Title: DNA translocase FtsK (ftsK) in Helicobacter pylori

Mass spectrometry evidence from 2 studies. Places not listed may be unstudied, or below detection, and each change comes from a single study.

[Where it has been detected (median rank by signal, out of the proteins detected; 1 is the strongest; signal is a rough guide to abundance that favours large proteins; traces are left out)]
- cultured cells; no. 560 of 1000 (1 study)

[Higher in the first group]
- trypsin shaving vs no trypsin, 10 min, unfixed cells — shaving supernatant of live Helicobacter pylori strain J99 cells — quantified only in trypsin 10 min (n=4)
- trypsin shaving vs no trypsin, 20 min, unfixed cells — shaving supernatant of live Helicobacter pylori strain J99 cells — quantified only in trypsin 20 min (n=4)
- trypsin shaving vs no trypsin, 30 min, unfixed cells — shaving supernatant of live Helicobacter pylori strain J99 cells — quantified only in trypsin 30 min (n=4)
- trypsin shaving vs no trypsin, 10 min, PFA-fixed cells — shaving supernatant of live Helicobacter pylori strain J99 cells — 6.1× (n=4)
- trypsin shaving vs no trypsin, 30 min, PFA-fixed cells — shaving supernatant of live Helicobacter pylori strain J99 cells — 5.1× (n=4)